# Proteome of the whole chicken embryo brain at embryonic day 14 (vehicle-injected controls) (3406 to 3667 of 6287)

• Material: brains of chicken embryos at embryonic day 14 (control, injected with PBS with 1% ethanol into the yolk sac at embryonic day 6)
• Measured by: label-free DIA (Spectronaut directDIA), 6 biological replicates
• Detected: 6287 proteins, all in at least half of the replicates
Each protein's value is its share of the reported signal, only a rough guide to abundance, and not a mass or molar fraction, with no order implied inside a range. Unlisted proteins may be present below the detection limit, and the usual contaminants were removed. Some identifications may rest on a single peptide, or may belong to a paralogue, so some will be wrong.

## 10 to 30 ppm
• A0A1D5PWK8, Synthesis of cytochrome C oxidase 1
• A0A8V0WZE4, Uncharacterized protein
• A0A8V0XUB8, RNA-directed DNA polymerase
• A0A8V0Y1G7, PIGY upstream open reading frame
• A0A8V0ZV72, Methionine--tRNA ligase N-terminal domain-containing protein
• AAAS, Aladin WD repeat nucleoporin [A0A8V1A1E1]
• ABHD17C, Alpha/beta hydrolase domain-containing protein 17C [Q5ZJX1]
• ACAP2, Arf-GAP with coiled-coil, ANK repeat and PH domain-containing protein 2 [Q5ZK62]
• ACOT6, Uncharacterized protein [A0A8V0ZEV1]
• ACSS2, propionate--CoA ligase [A0A8V0ZV64]
• ADA, Adenosine deaminase [Q5ZKP6]
• AKT3, non-specific serine/threonine protein kinase [A0A1D5NTY9]
• ALDH3A2, Aldehyde dehydrogenase [A0A8V1AKL9]
• ALG12, Mannosyltransferase [A0A8V0Y1Q5]
• AMBP, Protein AMBP [A0A8V1ADY8]
• ANKRD17, Ankyrin repeat domain 17 [A0A8V0XJW0]
• ANKS1B, Ankyrin repeat and sterile alpha motif domain containing 1B [A0A8V0YNN4]
• ASAP1, ArfGAP with SH3 domain, ankyrin repeat and PH domain 1 [A0A8V0XVN4]
• ascc3, Activating signal cointegrator 1 complex subunit 3 [F1NTD6]
• ASH2L, ASH2 like histone lysine methyltransferase complex subunit [A0A8V0Z4K7]
• ASIC1, Acid-sensing ion channel 1 [Q1XA76]
• BCAR3, BCAR3 adaptor protein, NSP family member [A0A8V0ZPP3]
• BCL2L13, BCL2 like 13 [A0A8V0YF91]
• BLTP1, Bridge-like lipid transfer protein family member 1 [A0A8V0XGG8]
• BRD4, Bromodomain-containing protein 4 [A0A8V0XER3]
• BTAF1, B-TFIID TATA-box binding protein associated factor 1 [A0A1D5P1T4]
• C20orf112, Nucleolar protein 4 like [A0A1D5P4K7]
• C2CD2L, C2CD2 like [A0A1D5P2C1]
• C2CD5, C2 calcium dependent domain containing 5 [A0A8V0YPF6]
• C5orf15, C5orf15 homolog [A0A8V0YTT8]
• CA9, Carbonic anhydrase [A0A8V0YDU8]
• CACNA1E, Voltage-dependent R-type calcium channel subunit alpha [A0A8V0Y3P9]
• CACNB4, Voltage-dependent L-type calcium channel subunit beta-3 [A0A8V0Y4K8]
• CBLN2, Cerebellin 2 [A0A8V0XAC5]
• CCK, Cholecystokinin [Q9PU41]
• CCS, Superoxide dismutase copper chaperone [A0A8V0X815]
• CD248, CD248 molecule [A0A8V0Z9M8]
• CDH5, Cadherin-5 [Q8AYD0]
• CDK14, Cyclin dependent kinase 14 [A0A3Q2U2B1]
• CELF3, RRM domain-containing protein [A0A8V1ABK5]
• CFAP36, Cilia- and flagella-associated protein 36 [A0A8V0YYD3]
• CHGA, Chromogranin A [F1NLZ2]
• CHMP1A, Charged multivesicular body protein 1A [A0A8V0XR85]
• CHN1, Chimerin 1 [A0A8V1A195]
• CHORDC1, Cysteine and histidine-rich domain-containing protein 1 [Q5ZML4]
• CLCN3, Chloride channel protein [A0A8V0Y6E9]
• CLIC2, Chloride intracellular channel protein [A0A8V0YT21]
• CLNS1A, Methylosome subunit pICln [A0A8V0X4F1]
• CLSTN3, Calsyntenin 3 [A0A8V0ZW06]
• CNKSR2, Connector enhancer of kinase suppressor of Ras 2 [A0A8V0XDZ9]
• CNOT11, CCR4-NOT transcription complex subunit 11 [A0A1D5PEY3]
• CNPY3, Canopy FGF signaling regulator 3 [A0A8V0Z2K8]
• CNTN3, Contactin 3 [A0A8V0ZE18]
• COG5, Conserved oligomeric Golgi complex subunit 5 [A0A8V0Y0N7]
• COL14A1, Collagen type XIV alpha 1 chain [A0A8V0XXK8]
• COL5A1, Collagen type V alpha 1 chain [A0A8V1A8M8]
• COMMD10, COMM domain containing 10 [A0A1D5P9G5]
• COMMD6, COMM domain-containing protein [A0A8V0X6G5]
• COPS7A, COP9 signalosome subunit 7A [A0A8V0ZEC1]
• COQ9, Ubiquinone biosynthesis protein [A0A8V0ZV16]
• COX20, Cytochrome c oxidase assembly protein COX20, mitochondrial [A0A8V0XSN3]
• CPEB3, Cytoplasmic polyadenylation element binding protein 3 [A0A8V0ZD11]
• CPEB4, Cytoplasmic polyadenylation element binding protein 4 [A0A1D5P1V7]
• CRABP2, Cellular retinoic acid-binding protein 2 [P30370]
• CTIF, Cap binding complex dependent translation initiation factor [A0A1D5PW42]
• CTNNBIP1, Catenin beta interacting protein 1 [A0A8V0YSX0]
• CYP20A1, Cytochrome P450 family 20 subfamily A member 1 [A0A8V0ZNJ0]
• DCAF8, DDB1- and CUL4-associated factor 8 [A0A8V1AGI1]
• DGKA, Diacylglycerol kinase [A0A8V0ZZL0]
• DGKE, Diacylglycerol kinase [A0A8V1AJ79]
• DPP9, Dipeptidyl peptidase 9 [A0A3Q2U8J3]
• DSCR3, VPS26 endosomal protein sorting factor C [A0A3Q2U421]
• DSP, Desmoplakin [A0A8V0Y4B7]
• EHD4, EH domain containing 4 [F1NV47]
• eif1ad, Probable RNA-binding protein EIF1AD [Q6K1L7]
• EMC3, ER membrane protein complex subunit 3 [E1BQV4]
• ESYT2, Extended synaptotagmin 2 [A0A1D5P2W2]
• EXOC6B, Exocyst complex component [A0A8V0YZP2]
• EXOSC7, Exosome component 7 [A0A8V0YW67]
• FAM107B, Family with sequence similarity 107 member B [A0A1D5PDW3]
• FAM65A, RHO family interacting cell polarization regulator 1 [A0A8V0ZIP5]
• FBXL2, F-box and leucine rich repeat protein 2 [A0A8V0Z5D2]
• FMNL2, Formin like 2 [A0A8V0Y6K9]
• FNBP1, Formin binding protein 1 [A0A3Q3ADT5]
• FSD1L, Fibronectin type III and SPRY domain containing 1 like [A0A8V0YI80]
• FUT8, Alpha-(1,6)-fucosyltransferase [A0A8V0ZKN3]
• GABARAPL1, GABA type A receptor associated protein like 1 [A0A8V1A362]
• GABRA3, Gamma-aminobutyric acid type A receptor subunit alpha3 [A0A8V0YJK4]
• GABRG2, Gamma-aminobutyric acid receptor subunit gamma-2 [P21548]
• GAD2, Glutamate decarboxylase 2 [A0A1D5PLC8]
• GALNS, N-acetylgalactosamine-6-sulfatase [A0A1D5PM49]
• GATAD2A, GATA zinc finger domain containing 2A [A0A1D5PFQ6]
• GBA2, Non-lysosomal glucosylceramidase [A0A8V0Y789]
• GNA13, G protein subunit alpha 13 [A0A1D5PQE8]
• GOLPH3, Uncharacterized protein [R4GJZ6]
• GPAT3, Glycerol-3-phosphate acyltransferase 3 [Q5ZLL8]
• HECTD1, E3 ubiquitin-protein ligase [A0A8V0XMG5]
• HEXB, Beta-hexosaminidase [F1NTQ2]
• HIP1R, Huntingtin interacting protein 1 related [A0A8V1A5R4]
• HK2, hexokinase [A0A8V0Z3D4]
• HMGA1, High mobility group AT-hook 1 [A0A8V1A0L6]
• HS2ST1, Heparan sulfate 2-O-sulfotransferase 1 [Q76KB1]
• IFT27, Intraflagellar transport 27 [A0A1D5PME6]
• INPP5F, Inositol polyphosphate-5-phosphatase F [A0A8V0X5H9]
• IPO4, Importin N-terminal domain-containing protein [A0A8V0XBM8]
• ISCA1, Iron-sulfur cluster assembly 1 homolog, mitochondrial [Q5ZJ74]
• ISOC1, Isochorismatase domain containing 1 [A0A8V0XYT2]
• KCND3, Potassium voltage-gated channel subfamily D member 3 [A0A1D5P8P4]
• KCNQ2, Potassium voltage-gated channel subfamily Q member 2 [A0A8V0ZTS2]
• KDSR, 3-dehydrosphinganine reductase [A0A8V0YJG4]
• KLHDC4, Kelch domain containing 4 [A0A8V0XWQ7]
• LHFPL1, LHFPL tetraspan subfamily member 6 [E1BUW2]
• LIMS1, LIM zinc finger domain containing 1 [A0A1D5P599]
• LOC100857637, Groucho/TLE N-terminal Q-rich domain-containing protein [A0A8V1A2M1]
• LOC100858426, BRD3 opposite strand [A0A8V1AI92]
• LOC107049174, Uncharacterized protein [A0A1D5PQ69]
• LOC121113288, Uncharacterized protein [A0A1D5PE94]
• LOC431653, Myogenesis-regulating glycosidase [A0A8V0YKH5]
• LOC776273, 1-phosphatidylinositol 4,5-bisphosphate phosphodiesterase gamma [A0A8V0Y6G0]
• LPP, Lipoma-preferred partner homolog [Q5F464]
• LRFN5, Leucine rich repeat and fibronectin type III domain containing 5 [A0A8V0Z697]
• LRRC4C, Leucine rich repeat containing 4C [F1NTY3]
• LRRFIP1, LRR binding FLII interacting protein 1 [A0A8V0Y8E3]
• LSM14B, LSM family member 14B [A0A1D5PS81]
• MAP2K3, Mitogen-activated protein kinase kinase 3 [A0A1D5PD64]
• MAPK14, mitogen-activated protein kinase [A0A1D5PIQ5]
• MAVS, Mitochondrial antiviral signaling protein [A0A8V0YWE2]
• MCMBP, Mini-chromosome maintenance complex-binding protein [A0A8V0XFA1]
• MED20, Mediator of RNA polymerase II transcription subunit 20 [Q5ZKY9]
• MGMT, Methylated-DNA--protein-cysteine methyltransferase [A0A1D5PVC3]
• MORC4, MORC family CW-type zinc finger 4 [A0A1D5NTQ9]
• MPP3, MAGUK p55 scaffold protein 3 [A0A8V1A4A5]
• MRE11, Double-strand break repair protein MRE11 [Q9IAM7]
• MRPL1, Mitochondrial ribosomal protein L1 [A0A1L1RPU0]
• MRPL17, Large ribosomal subunit protein bL17m [F1NHT8]
• MRPL39, Mitochondrial ribosomal protein L39 [A0A8V0Y6B3]
• MRPL43, Large ribosomal subunit protein mL43 [A0A8V0Z6X3]
• MRPS16, Small ribosomal subunit protein bS16m [E1C907]
• MRPS24, 28S ribosomal protein S24, mitochondrial [A0A8V0X4H9]
• MRPS26, Small ribosomal subunit protein mS26 [A0A8V0YQ44]
• MRPS30, Mitochondrial ribosomal protein S30 [A0A8V0Y9J9]
• MVP, Major vault protein [Q5ZMI4]
• MYBBP1A, MYB binding protein 1a [A0A8V1AI99]
• NCLN, BOS complex subunit NCLN [Q5ZJH2]
• NDUFV3, NADH dehydrogenase [ubiquinone] flavoprotein 3, mitochondrial [A0A8V0YCG6]
• NEK7, NIMA related kinase 7 [A0A8V0Y9D6]
• NKAIN1, Sodium/potassium-transporting ATPase subunit beta-1-interacting protein [A0A8V0YGI1]
• NSA2, Ribosome biogenesis protein NSA2 homolog [A0A8V0Y9Z1]
• NT5C3A, Cytosolic 5'-nucleotidase 3A [Q5ZID6]
• NT5C3B, 7-methylguanosine phosphate-specific 5'-nucleotidase [Q5ZKF6]
• NUBP2, Cytosolic Fe-S cluster assembly factor NUBP2 [Q5ZKV4]
• NUDT1, Oxidized purine nucleoside triphosphate hydrolase [F7BGT1]
• NUP88, Nucleoporin 88 [A0A8V1AL56]
• PAG1, Phosphoprotein membrane anchor with glycosphingolipid microdomains 1 [A0A8V0XHF9]
• PARG, poly(ADP-ribose) glycohydrolase [A0A8V0YA90]
• PARL, Presenilin associated rhomboid like [F1NUI6]
• PBX1, PBX homeobox 1 [A0A8V0Y141]
• PCYOX1L, Prenylcysteine oxidase 1 like [A0A8V0YEK9]
• PDCL3, Phosducin like 3 [Q5ZL90]
• PDE12, Phosphodiesterase 12 [A0A8V1A6Z8]
• PDLIM4, PDZ and LIM domain protein 4 [Q9PW72]
• PDP1, Pyruvate dehyrogenase phosphatase catalytic subunit 1 [A0A3Q2UF31]
• PDS5A, PDS5 cohesin associated factor A [A0A8V0YWW9]
• PDS5B, PDS5 cohesin associated factor B [A0A8V0XT87]
• PIGS, Phosphatidylinositol glycan anchor biosynthesis class S [A0A8V1AGL5]
• PIK3C2B, Phosphatidylinositol-4-phosphate 3-kinase catalytic subunit type 2 beta [A0A1D5PQ64]
• PIK3R2, Phosphoinositide-3-kinase regulatory subunit 2 [E1C2C5]
• PIP4P1, Phosphatidylinositol-4,5-bisphosphate 4-phosphatase [A0A8V0X4G1]
• PLCD1, Phosphoinositide phospholipase C [A0A8V1A5Y9]
• PLCG1, 1-phosphatidylinositol 4,5-bisphosphate phosphodiesterase gamma [A0A8V0ZHR0]
• PLCL1, Phosphoinositide phospholipase C [A0A8V0YTH7]
• PLTP, Phospholipid transfer protein [A0A3Q2UBA5]
• PNPLA6, Patatin like phospholipase domain containing 6 [A0A1D5PGA8]
• POLDIP2, DNA polymerase delta interacting protein 2 [A0A8V1ACU1]
• POLR2D, RNA polymerase II subunit D [A0A8V0ZXZ8]
• PPIP5K2, Inositol hexakisphosphate and diphosphoinositol-pentakisphosphate kinase [A0A1D5P1M9]
• PPP4R1L, Putative WW-binding domain-containing protein [A0A8V0YRX4]
• PPP4R3A, Protein phosphatase 4 regulatory subunit 3A [A0A8V0YRN0]
• PRCC, Proline rich mitotic checkpoint control factor [A0A8V1A8N6]
• PRIM1, DNA primase [A0A8V1A9G5]
• PRKAG2, Protein kinase AMP-activated non-catalytic subunit gamma 2 [A0A1D5PYS9]
• PTDSS1, Phosphatidylserine synthase 1 [Q5ZM65]
• PTGFRN, Prostaglandin F2 receptor inhibitor [A0A8V0XT28]
• PTPRO, protein-tyrosine-phosphatase [A0A8V0YAA7]
• PTRHD1, aminoacyl-tRNA hydrolase [A0A8V0Y6G8]
• QSOX1, Sulfhydryl oxidase 1 [Q8JGM4]
• QTRT2, Queuine tRNA-ribosyltransferase accessory subunit 2 [Q5ZM96]
• RAB23, RAB23, member RAS onco family [A0A8V0XC33]
• RAB24, RAB24, member RAS onco family [A0A8V0XY17]
• RAB30, RAB30, member RAS oncogene family [F1NWF1]
• RAB9B, RAB9B, member RAS onco family [A0A3Q2UG55]
• RALGAPA1, Ral GTPase activating protein catalytic alpha subunit 1 [A0A8V0XP86]
• RASSF2, Ras association domain family member 2 [A0A1D5NWM8]
• RBBP7, Histone-binding protein RBBP7 [Q9I8G9]
• RHOT2, Mitochondrial Rho GTPase 2 [Q5ZM83]
• RIC8B, Synembryn [A0A1D5PF61]
• RPA3, Replication protein A 14 kDa subunit [E1C4C7]
• RPGR, Retinitis pigmentosa GTPase regulator [A0A3Q3ADL7]
• RSF1, Remodeling and spacing factor 1 [A0A8V0XDX9]
• RTF1, RTF1 homolog, Paf1/RNA polymerase II complex component [A0A8V0ZQL8]
• RUFY1, RUN and FYVE domain containing 1 [A0A8V0YQW6]
• SCAMP4, Secretory carrier-associated membrane protein [A0A8V1AB36]
• SCRIB, Scribble planar cell polarity protein [A0A8V0XTE2]
• SCRN3, Secernin 3 [A0A8V0ZRJ5]
• SDK2, Sidekick cell adhesion molecule 2 [A0A1D5PWY1]
• SHISA4, Shisa family member 4 [A0A8V0ZU11]
• SHOC2, Leucine-rich repeat protein SHOC-2 [Q5F4C4]
• SLAIN2, SLAIN motif family member 2 [F1NZZ4]
• SLC25A46, Mitochondrial outer membrane protein SLC25A46 [Q5ZIG3]
• SLC26A1, Sulfate anion transporter 1 [A0A8V0YKK9]
• SLC35E1, Solute carrier family 35 member E1 [F1NE93]
• SMARCD1, SWI/SNF related, matrix associated, actin dependent regulator of chromatin, subfamily d, member 1 [A0A1D5PSH3]
• SMARCD3, DM2 domain-containing protein [A0A1D5PGF8]
• SNX17, Sorting nexin-17 [A0A1D5NVF3]
• SNX24, Sorting nexin 24 [A0A3Q3AQ46]
• SPTLC2, Serine palmitoyltransferase long chain base subunit 2 [Q5ZJ96]
• SRA1, Steroid receptor RNA activator 1 [A0A1D5PC97]
• SSU72, RNA polymerase II subunit A C-terminal domain phosphatase SSU72 [Q5ZJQ7]
• STAG1, Cohesin subunit SA [A0A8V0ZQ05]
• STXBP5L, Syntaxin binding protein 5L [A0A8V1A0S6]
• SYT2, Synaptotagmin [A0A8V1A869]
• SYT6, Synaptotagmin 6 [A0A8V1AAD5]
• TAB1, TGF-beta activated kinase 1 (MAP3K7) binding protein 1 [A0A8V0YEZ7]
• TAC1, Tachykinin precursor 1 [A0A8V0XG71]
• TBC1D13, TBC1 domain family member 13 [A0A8V1AH51]
• TBC1D8B, TBC1 domain family member 8B [A0A8V0YFF0]
• TBR1, T-box brain transcription factor 1 [A0A1D5P6N0]
• TENM3, Teneurin transmembrane protein 3 [A0A1D5NYG2]
• THG1L, tRNA(His) guanylyltransferase [A0A8V0YWL0]
• TIA1, TIA1 cytotoxic granule associated RNA binding protein [A0A8V0Z0C1]
• TMEFF2, Transmembrane protein with EGF like and two follistatin like domains 2 [A0A8V0Y1W5]
• TMEM120A, Transmembrane protein 120A [A0A8V1AL89]
• TMEM167B, Protein kish-B [A0A8V1A1M9]
• TMEM245, Transmembrane protein 245 [A0A8V0Y2L9]
• TOMM34, Mitochondrial import receptor subunit TOM34 [A0A8V0ZKZ6]
• TPM2, Tropomyosin 2 [A0A8V0Y7H5]
• TPM4, Tropomyosin 4 [A0A8V1AIH7]
• TRRAP, Transformation/transcription domain associated protein [A0A8V0ZNI1]
• TSC1, TSC complex subunit 1 [A0A8V1AFM6]
• TTC4, proline--tRNA ligase [A0A8V0ZXU5]
• TUSC1, Tumor suppressor candidate 1 [A0A8V0XNN8]
• TUSC3, Tumor suppressor candidate 3 [A0A1D5PNP2]
• TXN2, Thioredoxin 2 [A0A1D5PWT4]
• UBE2A, Ubiquitin conjugating enzyme E2 A [Q9W6F3]
• UBXN2B, UBX domain protein 2B [A0A1D5P1A7]
• UNC13A, Protein unc-13 homolog A [A0A8V1A9U9]
• UNC5C, Netrin receptor UNC5 [A0A8V0XCU6]
• UNK, Unk zinc finger [A0A8V1AFE2]
• VIPAS39, Spermatogenesis-defective protein 39 homolog [A0A1D5NXV6]
• VPS33B, VPS33B late endosome and lysosome associated [A0A3S5ZPB6]
• VPS50, VPS50 subunit of EARP/GARPII complex [A0A8V0XCY4]
• VPS8, VPS8 subunit of CORVET complex [A0A8V0ZSS0]
• WASF2, Wiskott-Aldrich syndrome protein family member [A0A8V0YY80]
• WASHC4, WASH complex subunit 4 [A0A8V0YBS7]
• WDR4, WD repeat domain 4 [A0A8V0Y3X8]
• WDR70, WD repeat domain 70 [A0A8V0YAW6]
• WDR91, WD repeat-containing protein 91 [Q5ZLL7]
• XK, XK-related protein [A0A8V0X7G3]
• XRCC4, X-ray repair cross complementing 4 [A0A8V0XRF0]
• ZDHHC17, Palmitoyltransferase [A0A8V0YK55]
• ZMIZ1, Zinc finger MIZ-type containing 1 [A0A8V0ZB76]
• ZNF346, Zinc finger protein 346 [A0A8V0Y5K8]